## Mus musculus Itgal Integrin alpha-L

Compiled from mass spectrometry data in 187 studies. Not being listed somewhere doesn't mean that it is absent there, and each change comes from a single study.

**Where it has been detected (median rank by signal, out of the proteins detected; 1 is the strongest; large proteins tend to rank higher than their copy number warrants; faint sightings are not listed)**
* cytotoxic T cells; rank 190 of 6600 (5 studies, 160 to 270)
* natural killer cells; rank 210 of 4600 (1 study)
* activated CD4+ T cells; rank 230 of 4600 (2 studies, 200 to 270)
* blood basophils; rank 300 of 3700 (1 study)
* alveolar macrophages; rank 330 of 4000 (1 study)
* γδT17 cells; rank 420 of 6100 (1 study)
* lineage-negative bone marrow cells; rank 360 of 4000 (1 study)
* induced regulatory T cells; rank 350 of 3800 (1 study)
* Th2 cells; rank 540 of 7200 (2 studies, 280 to 800)
* activated splenocytes; rank 470 of 5000 (1 study)
* dendritic cells; rank 160 of 560 (1 study)
* T-cell blasts; rank 450 of 4100 (1 study)
* thymus; rank 640 of 7800 (3 studies, 370 to 1200)
* lymph node T cells; rank 650 of 7000 (1 study)
* bone marrow neutrophils; rank 500 of 4000 (3 studies, 210 to 810)
* CD4+ T cells; rank 640 of 6100 (9 studies, middle half 420 to 830)
* bone marrow monocytes; rank 570 of 4100 (1 study)
* lung neutrophils; rank 580 of 4000 (2 studies, 470 to 690)
* liver-recruited macrophages; rank 630 of 4600 (1 study)
* blood myeloid cells; rank 750 of 6000 (1 study)
* Th17 cells; rank 660 of 4600 (2 studies, 600 to 720)
* naive CD4+ T cells; rank 580 of 3500 (4 studies, 500 to 740)
* CD8+ T cells; rank 800 of 6500 (15 studies, middle half 580 to 930)
* spinal cord macrophages; rank 900 of 8400 (1 study)
* preosteoclasts; rank 780 of 5600 (1 study)
* T cells; rank 750 of 5100 (4 studies, 320 to 900)
* synovial fluid; rank 470 of 2000 (1 study)
* spleen T cells; rank 630 of 3300 (1 study)
* naive CD8+ T cells; rank 790 of 4700 (2 studies, 460 to 1100)
* activated B cells; rank 1000 of 7800 (2 studies, 980 to 1100)
* AML cells; rank 920 of 5600 (1 study)
* splenic CD4+ T cells; rank 510 of 1700 (1 study)
* forearm bone; rank 1000 of 6400 (1 study)
* femur; rank 1000 of 6200 (1 study)
* pelvis; rank 1100 of 6100 (1 study)
* spleen B cells; rank 1000 of 5900 (2 studies, 960 to 1100)
* B cells; rank 1100 of 6000 (3 studies, 510 to 1400)
* calvaria; rank 940 of 4600 (1 study)
* spleen; rank 1200 of 6600 (11 studies, middle half 950 to 2200)
* bone marrow inflammatory monocytes; rank 1300 of 6700 (1 study)
* ovary; rank 1200 of 5900 (1 study)
* activated T cells; rank 750 of 2300 (1 study)
* Hoxb8-derived neutrophils; rank 1100 of 3900 (1 study)
* Hoxb8-FL cells; rank 910 of 2600 (1 study)
* marginal zone B cells; rank 1300 of 4900 (1 study)
* splenic marginal zone B cells; rank 1300 of 4900 (1 study)
* bone marrow-derived dendritic cells (Mus musculus with Murine coronavirus); rank 1000 of 2600 (1 study)
* blood progenitor cells; rank 1900 of 8300 (1 study)
* hematopoietic progenitor cells; rank 1700 of 6600 (1 study)
* bone marrow; rank 1400 of 4400 (4 studies, 820 to 2400)
* hepatocellular carcinoma tumor; rank 760 of 1100 (1 study)
* MutuDC cells; rank 1900 of 6400 (1 study)
* cultured microglia; rank 2100 of 7000 (1 study)
* bone marrow-derived dendritic cells; rank 1400 of 2900 (2 studies, 1000 to 1800)
* lung tumor; rank 2000 of 5500 (1 study)
* bone marrow-derived macrophages; rank 2100 of 5600 (10 studies, middle half 1800 to 2600)
* preMegE bone marrow progenitors; rank 1800 of 4200 (1 study)
* monocytic MDSCs; rank 1200 of 1900 (1 study)
* cecal submucosal edema; rank 1300 of 2100 (1 study)
* RAW264.7 cells; rank 2100 of 4900 (1 study)
* liver sinusoidal endothelial cells; rank 2500 of 6500 (1 study)
* Ba/F3 cells; rank 2300 of 5300 (2 studies, 1900 to 2800)
* splenic red pulp macrophages; rank 2900 of 6400 (1 study)
* hepatocytes; rank 2800 of 5900 (2 studies, 2600 to 2900)
* peritoneal mast cells; rank 2500 of 4700 (1 study)
* J774A.1 cells; rank 2900 of 5900 (1 study)
* ileum; rank 3100 of 6100 (1 study)
* peritoneal exudate cells; rank 2700 of 4700 (1 study)
* Hoxb8 progenitor cells; rank 2800 of 4800 (1 study)
* BMA3.1A7 cells; rank 3100 of 5500 (1 study)
* liver; rank 3300 of 6200 (31 studies, middle half 2600 to 3600)
* immortalized macrophages; rank 3000 of 4900 (1 study)
* visceral adipose tissue; rank 4000 of 8700 (1 study)
* microglia; rank 3800 of 7400 (3 studies, 1800 to 6400)
* colon; rank 4200 of 8800 (3 studies, 2400 to 5600)
* lung; rank 3700 of 6300 (13 studies, middle half 2600 to 4000)
* subcutaneous adipose tissue; rank 4400 of 8700 (1 study)
* small intestine; rank 3900 of 6900 (1 study)
* adipose tissue; rank 4000 of 6500 (1 study)
* jejunum; rank 4400 of 7600 (2 studies, 2700 to 6000)
* intestine; rank 4600 of 8000 (1 study)
* cardiac outflow tract; rank 4300 of 6200 (1 study)
* BV-2 cells; rank 4600 of 7100 (2 studies, 4200 to 5100)
* kidney; rank 5300 of 9200 (2 studies, 5300 to 5400)
* IMG microglial cells; rank 5700 of 8300 (1 study)
* brain; rank 6500 of 11000 (1 study)

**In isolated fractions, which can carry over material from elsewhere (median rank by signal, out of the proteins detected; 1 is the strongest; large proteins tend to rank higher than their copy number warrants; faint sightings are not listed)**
* T-cell blasts, T-cell immunological synaptosomes; rank 13 of 3300 (1 study)
* T-cell blasts, exosomes; rank 15 of 3100 (1 study)
* cytotoxic T cells, extracellular vesicles; rank 9 of 1100 (2 studies)
* splenic dendritic cells, plasma membrane; rank 28 of 1400 (1 study)
* spleen, integral membranes; rank 53 of 2200 (1 study)
* induced regulatory T cells, cell surface; rank 86 of 2400 (1 study)
* bone marrow-derived macrophages, phagosomes; rank 150 of 2100 (1 study)
* T cells, extracellular vesicles; rank 100 of 620 (1 study)
* M1 myeloid leukemia cells, cell surface; rank 130 of 800 (1 study)
* bone marrow, membranes; rank 540 of 8500 (1 study)
* lung, integral membranes; rank 430 of 2200 (1 study)
* MH-S cells, extracellular vesicles; rank 720 of 4300 (1 study)
* bone marrow neutrophils, neutrophil extracellular traps; rank 1300 of 4600 (1 study)
* bone marrow, cytoplasm; rank 2400 of 8000 (1 study)

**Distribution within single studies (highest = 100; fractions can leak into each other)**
* thymus 100, lung 39, spleen 39
* cultured microglia 100, BV-2 cells 11
* liver 100, kidney 69, brain 43
* bone marrow 100, spleen 83, lung 55, liver 38, down to large intestine 27

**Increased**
* anti-CD40 (40 h) vs naive — B cells purified from lymph nodes of adult C57BL/6 mice — 1.9-fold (n=3)
* anti-IgM (40 h) vs naive — B cells purified from lymph nodes of adult C57BL/6 mice — 2-fold (n=3)
* anti-IgM + anti-CD40 (40 h) vs naive — B cells purified from lymph nodes of adult C57BL/6 mice — 1.5-fold (n=3)
* LPS (10 ng/ml, 24 h) vs untreated — bone marrow-derived macrophages differentiated in vitro with M-CSF from C57BL/6J mice — 2.9-fold (n=4)
* leukemia with heterozygous mutant IL7R vs control pro/pre-B cells — sorted CD45-intermediate B220-intermediate IgM-negative pro- and pre-B cell precursors from bone marrow of mice — 3.1-fold (n=3)
* treated vs untreated — distal colon of mice — 2.6-fold (n=8)
* day 4 neutrophils vs day 0 progenitors, control cells — neutrophils differentiated from mouse Hoxb8 cells for 4 days vs mouse Hoxb8 cell-derived progenitors, before differentiation — 4.7-fold (n=3)
* LPS (24 h) vs untreated, in wild type cells — immortalized adult-derived mouse microglial (IMG) cells — 2.7-fold (n=3)
* LPS (24 h) vs untreated, in Kdm5b knockout cells — immortalized adult-derived mouse microglial (IMG) cells — 2.1-fold (n=3)
* AML1-ETO-driven vs MLL-AF9-driven leukemia — leukemia stem cell-enriched GFP+Kit+ bone marrow cells from mice transplanted with LSK cells transduced with an oncogene — 2.4-fold (n=4)
* CDAHFD vs regular chow — liver of mice — 1.9-fold (n=6)
* bleomycin vs saline, in Vcan heterozygous mice — lung tissue of mice — 1.8-fold (n=3)
* Neisseria OMVs (50 µg/mL, 24 h) vs PBS — mouse macrophages in culture — 1.8-fold (n=3)
* LPS (100 ng/ml, 24 h) vs untrained — macrophages differentiated in culture from mouse Hoxb8 progenitors with M-CSF — 3.5-fold (n=4)
* poly(I:C) (10 µg/ml, 24 h) vs untrained — macrophages differentiated in culture from mouse Hoxb8 progenitors with M-CSF — 3.6-fold (n=4)
* treated vs untreated — proximal colon of mice — 2.2-fold (n=8)
* IFN-γ activation vs resting — phagosomes isolated from RAW264.7 mouse macrophages — 6.4-fold (n=3)
* LPS vs untreated, in ROSA control knockout cells — RAW264.7-Dox-Cas9 mouse macrophage cells with Cas9 induced by doxycycline — 2-fold (n=3)
* Pkp2 conditional knockout vs control — right ventricle of mice — 1.8-fold (n=5)
* imiquimod with vehicle gel vs vehicle gel only — back skin of adult mice — 3.3-fold (n=6)
* 4 weeks vs 1 week of age — spleen of C57BL/6J mice — 2.7-fold (n=10)
* activated (CD11a-positive) vs control (CD11a-negative) CD4+ T cells, in wild-type mice — flow-sorted splenic CD4+ T cells from Plasmodium chabaudi-infected mice at day 6 of infection — 1.9-fold (n=3)
* activated (CD11a-positive) vs control (CD11a-negative) CD4+ T cells, in P2rx7 knockout mice — flow-sorted splenic CD4+ T cells from Plasmodium chabaudi-infected mice at day 6 of infection — 2.2-fold (n=3)

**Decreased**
* Compound 27 Elovl1 inhibitor (7 days) vs vehicle — membrane fraction of bone marrow cells from INR leukemic mice co-cultured with bone marrow endothelial cells — 1.7-fold (n=3)
* Tmed10 knockout vs non-targeting control sgRNA — anti-CD3-activated CD8 T cells from spleens of OT-I/Cas9 mice, expanded in culture — 1.5-fold (n=6)
* Kdm5b knockout pool vs wild type, both with LPS for 24 h — immortalized adult-derived mouse microglial (IMG) cells — 1.9-fold (n=3)
* 24 h 2D culture of primary hepatocytes vs whole liver — primary hepatocytes isolated from liver of adult male C57BL/6NTac mice and 2D-cultured vs liver of adult male C57BL/6NTac mice — quantified only in Liver (n=8)
* pathogenic Th2 (TSLP + anti-GITR) vs classical Th2 polarisation, in HDAC1 knockout cells — in vitro polarised CD4+ T cells from spleen and lymph nodes of mice — 1.4-fold (n=4)

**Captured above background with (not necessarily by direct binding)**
* CD5-OST pull-down vs wild-type control pull-down, not stimulated — Strep-Tactin pull-downs from short-term expanded primary CD4+ T cells of mice — 8.7-fold (n=3)
* CD5-OST pull-down vs wild-type control pull-down, anti-CD3 and anti-CD4 stimulation for 30 s — Strep-Tactin pull-downs from short-term expanded primary CD4+ T cells of mice — 4.9-fold (n=3)
* CD5-OST pull-down vs wild-type control pull-down, anti-CD3 and anti-CD4 stimulation for 120 s — Strep-Tactin pull-downs from short-term expanded primary CD4+ T cells of mice — 4.5-fold (n=3)
* CD5-OST pull-down vs wild-type control pull-down, anti-CD3 and anti-CD4 stimulation for 300 s — Strep-Tactin pull-downs from short-term expanded primary CD4+ T cells of mice — 6.2-fold (n=3)
* CD2-OST pull-down vs untagged wild-type control, non-stimulated — Strep-Tactin pull-downs from primary CD4+ T cells of mice — 9.7-fold (n=3)
* CD2-OST pull-down vs untagged wild-type control, both after 5 min anti-CD2 stimulation — Strep-Tactin pull-downs from primary CD4+ T cells of mice — 4.7-fold (n=3)
* lock-HRP conjugate vs unlinked lock and HRP mixture, on pMHC N4 probes — streptavidin pull-downs of biotin-tagged proteins from OT-1 CD8+ T cells on DNA tension probe surfaces presenting pMHC N4 — 4.2-fold (n=3)
* biotin added vs no biotin, after yeast cell uptake — streptavidin pull-downs from mouse MuTuDC dendritic cells expressing TurboID-IRAP — quantified only in with biotin (n=4)

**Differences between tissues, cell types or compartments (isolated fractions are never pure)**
* FnBPA5-positive vs FnBPA5-negative regions — Salmonella-infected cecal mucosa of adult C57BL/6 mice, laser-capture microdissected, day 3 after infection — 3-fold higher (n=4)
* kidney vs brain — Mus musculus — 1.6-fold higher (n=2)
* liver vs brain — Mus musculus — 2.3-fold higher (n=2)
* preCFU-E vs preMegE, both wild type — Mus musculus — 4.9-fold lower (n=3)
* TIS vs parental cell lysate — Mus musculus T-cell blasts — 52-fold higher (n=3)
* exosomes vs parental cell lysate — Mus musculus T-cell blasts — 74-fold higher (n=3)
* TIS vs parental cell lysate — Mus musculus T-cell blasts — 50-fold higher (n=3)
* exosomes vs parental cell lysate — Mus musculus T-cell blasts — 32-fold higher (n=3)
* CD8+ vs CD4+ T-cell blast lysate — Mus musculus T-cell blasts — 2-fold higher (n=3)
* thymus vs spleen — Mus musculus — 2.3-fold higher (n=3)